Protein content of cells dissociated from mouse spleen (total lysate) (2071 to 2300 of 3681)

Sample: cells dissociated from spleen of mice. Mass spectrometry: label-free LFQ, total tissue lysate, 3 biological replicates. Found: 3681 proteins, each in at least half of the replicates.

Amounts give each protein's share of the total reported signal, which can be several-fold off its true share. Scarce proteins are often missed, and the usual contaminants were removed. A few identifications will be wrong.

| Rank | Symbol | Amount (ppm) |
| --- | --- | --- |
| 2071 | Ccdc50 | 38 |
| 2072 | Pdcl3 | 38 |
| 2073 | Sco1 | 38 |
| 2074 | Phf5a | 38 |
| 2075 | Ttn | 38 |
| 2076 | Ubr5 | 38 |
| 2077 | Erbin | 38 |
| 2078 | Timm29 | 38 |
| 2079 | Golga3 | 38 |
| 2080 | Arfgef2 | 38 |
| 2081 | Ppih | 37 |
| 2082 | Ykt6 | 37 |
| 2083 | Kpna1 | 37 |
| 2084 | Pgam5 | 37 |
| 2085 | Gsdmd | 37 |
| 2086 | Iws1 | 37 |
| 2087 | Nrbp1 | 37 |
| 2088 | Mrps9 | 37 |
| 2089 | Mrc1 | 37 |
| 2090 | Dcxr | 37 |
| 2091 | Ttpal | 37 |
| 2092 | Osbpl11 | 37 |
| 2093 | Efl1 | 37 |
| 2094 | Arrb2 | 37 |
| 2095 | Carhsp1 | 37 |
| 2096 | Lig1 | 37 |
| 2097 | Fxn | 37 |
| 2098 | Tbc1d1 | 37 |
| 2099 | Tlr9 | 37 |
| 2100 | Cd3d | 37 |
| 2101 | Timm8b | 37 |
| 2102 | Prex1 | 37 |
| 2103 | Wdr44 | 37 |
| 2104 | Themis2 | 37 |
| 2105 | Mboat7 | 37 |
| 2106 | Selenot | 37 |
| 2107 | Cnpy3 | 37 |
| 2108 | Stat5a | 37 |
| 2109 | Rbm38/Rbm24 | 36 |
| 2110 | Thap12 | 36 |
| 2111 | Rrm1 | 36 |
| 2112 | Brox | 36 |
| 2113 | Gtf2f2 | 36 |
| 2114 | Mpdu1 | 36 |
| 2115 | Ncbp2 | 36 |
| 2116 | Amdhd2 | 36 |
| 2117 | Riox2 | 36 |
| 2118 | Mrpl44 | 36 |
| 2119 | Srsf7 | 36 |
| 2120 | Chmp3 | 36 |
| 2121 | Dus3l | 36 |
| 2122 | Snrnp70 | 36 |
| 2123 | Scrn2 | 36 |
| 2124 | Myo9b | 36 |
| 2125 | Acp6 | 36 |
| 2126 | Man2a1 | 36 |
| 2127 | Dennd4b | 36 |
| 2128 | Polrmt | 36 |
| 2129 | Itgax | 36 |
| 2130 | Ncln | 36 |
| 2131 | Hdac2 | 36 |
| 2132 | Clns1a | 36 |
| 2133 | Lrch4 | 36 |
| 2134 | Psmf1 | 36 |
| 2135 | Cluh | 36 |
| 2136 | Galm | 35 |
| 2137 | Clip1 | 35 |
| 2138 | Supt4h1b/Supt4h1a | 35 |
| 2139 | Rfc3 | 35 |
| 2140 | Nae1 | 35 |
| 2141 | Ndufa2 | 35 |
| 2142 | Ilkap | 35 |
| 2143 | Iglc2/Iglc3 | 35 |
| 2144 | Plekho2 | 35 |
| 2145 | Camk2g | 35 |
| 2146 | Nudcd2 | 35 |
| 2147 | Mrps17 | 35 |
| 2148 | Sbno1 | 35 |
| 2149 | Exosc6 | 35 |
| 2150 | Hgs | 35 |
| 2151 | Mrpl43 | 35 |
| 2152 | P01843 | 34 |
| 2153 | Bop1 | 34 |
| 2154 | Chchd2 | 34 |
| 2155 | Acaca | 34 |
| 2156 | Pym1 | 34 |
| 2157 | Mapk9 | 34 |
| 2158 | Them4 | 34 |
| 2159 | Mrpl22 | 34 |
| 2160 | Arhgap27 | 34 |
| 2161 | Trp53i11 | 34 |
| 2162 | Atg5 | 34 |
| 2163 | Hspbp1 | 34 |
| 2164 | Sh2d1a | 34 |
| 2165 | Msi2 | 34 |
| 2166 | Zcchc8 | 34 |
| 2167 | Atp6v1f | 34 |
| 2168 | Dgka | 34 |
| 2169 | Ogfr | 34 |
| 2170 | Gmppa | 34 |
| 2171 | Ndufb11 | 34 |
| 2172 | Rab35 | 34 |
| 2173 | Dcp1a | 34 |
| 2174 | Fto | 34 |
| 2175 | Ly75 | 34 |
| 2176 | Mrps22 | 34 |
| 2177 | Elf1 | 34 |
| 2178 | Mettl3 | 34 |
| 2179 | Sdf2 | 34 |
| 2180 | Mia2 | 33 |
| 2181 | Tra2b | 33 |
| 2182 | Rab3gap2 | 33 |
| 2183 | Serinc3 | 33 |
| 2184 | Ap3m1 | 33 |
| 2185 | Prxl2a | 33 |
| 2186 | H2-DMb1 | 33 |
| 2187 | Memo1 | 33 |
| 2188 | Birc6 | 33 |
| 2189 | Snrpf | 33 |
| 2190 | Mlycd | 33 |
| 2191 | Acap2 | 33 |
| 2192 | Ago1 | 33 |
| 2193 | Myo1f | 33 |
| 2194 | Trappc11 | 33 |
| 2195 | Marcksl1 | 33 |
| 2196 | Pex19 | 33 |
| 2197 | Rock2 | 33 |
| 2198 | Chp1 | 33 |
| 2199 | Apobr | 33 |
| 2200 | Lbh | 33 |
| 2201 | Oga | 33 |
| 2202 | Rnf40 | 33 |
| 2203 | Prrc1 | 33 |
| 2204 | Sec62 | 33 |
| 2205 | Ganc | 33 |
| 2206 | Ppp4r2 | 33 |
| 2207 | Yme1l1 | 33 |
| 2208 | Gfer | 33 |
| 2209 | Unc93b1 | 33 |
| 2210 | Ppwd1 | 33 |
| 2211 | Abraxas2 | 33 |
| 2212 | Dera | 33 |
| 2213 | Rap2a | 33 |
| 2214 | Mms19 | 33 |
| 2215 | Srp14 | 32 |
| 2216 | Cr1l | 32 |
| 2217 | Fn3krp | 32 |
| 2218 | Mrpl1 | 32 |
| 2219 | Cyth4 | 32 |
| 2220 | Scarb2 | 32 |
| 2221 | Stom | 32 |
| 2222 | Rfc5 | 32 |
| 2223 | Ncor1 | 32 |
| 2224 | Aqr | 32 |
| 2225 | Myef2 | 32 |
| 2226 | Gadd45gip1 | 32 |
| 2227 | Rida | 32 |
| 2228 | Evi2b | 32 |
| 2229 | Ralb | 32 |
| 2230 | Rabepk | 32 |
| 2231 | Rdh14 | 32 |
| 2232 | Ube2z | 32 |
| 2233 | Spryd4 | 32 |
| 2234 | Mrpl11 | 32 |
| 2235 | Ddx3y | 32 |
| 2236 | Gabpb1 | 32 |
| 2237 | Galnt2 | 32 |
| 2238 | Emc8 | 32 |
| 2239 | Kdsr | 32 |
| 2240 | Treml1 | 32 |
| 2241 | Eif2b4 | 32 |
| 2242 | Chmp1b1 | 32 |
| 2243 | Mrps34 | 31 |
| 2244 | Akt2 | 31 |
| 2245 | Dnaja3 | 31 |
| 2246 | Dnajc5 | 31 |
| 2247 | Pigs | 31 |
| 2248 | Abcd1 | 31 |
| 2249 | Selenoo | 31 |
| 2250 | Lrpap1 | 31 |
| 2251 | Pdpr | 31 |
| 2252 | Nhlrc2 | 31 |
| 2253 | Arhgap15 | 31 |
| 2254 | Aup1 | 31 |
| 2255 | Wdr26 | 31 |
| 2256 | Phip | 31 |
| 2257 | Mesd | 31 |
| 2258 | Mpo | 31 |
| 2259 | Parp9 | 31 |
| 2260 | Eml3 | 31 |
| 2261 | Sdr39u1 | 31 |
| 2262 | Cdk5rap3 | 31 |
| 2263 | Dcaf7 | 31 |
| 2264 | Padi2 | 31 |
| 2265 | Cdc40 | 31 |
| 2266 | Gosr2 | 31 |
| 2267 | Pura | 31 |
| 2268 | Emc2 | 31 |
| 2269 | Magt1 | 31 |
| 2270 | Hspa4l | 31 |
| 2271 | Ear2 | 31 |
| 2272 | Eri1 | 31 |
| 2273 | Pqbp1 | 31 |
| 2274 | Bag6 | 31 |
| 2275 | Themis | 31 |
| 2276 | Crot | 31 |
| 2277 | Cd4 | 31 |
| 2278 | Appl1 | 31 |
| 2279 | Tbc1d17 | 30 |
| 2280 | Vps35l | 30 |
| 2281 | Abhd14b | 30 |
| 2282 | Prkca | 30 |
| 2283 | Srsf3 | 30 |
| 2284 | Babam2 | 30 |
| 2285 | Q8VE95 | 30 |
| 2286 | Agfg1 | 30 |
| 2287 | Plcb2 | 30 |
| 2288 | Manba | 30 |
| 2289 | H1-2 | 30 |
| 2290 | Prtn3 | 30 |
| 2291 | Bclaf1 | 30 |
| 2292 | Rnaseh2b | 30 |
| 2293 | Diablo | 30 |
| 2294 | Rnf20 | 30 |
| 2295 | Hccs | 30 |
| 2296 | Tor3a | 30 |
| 2297 | Pts | 30 |
| 2298 | Tapt1 | 30 |
| 2299 | Ptp4a2 | 30 |
| 2300 | Triap1 | 30 |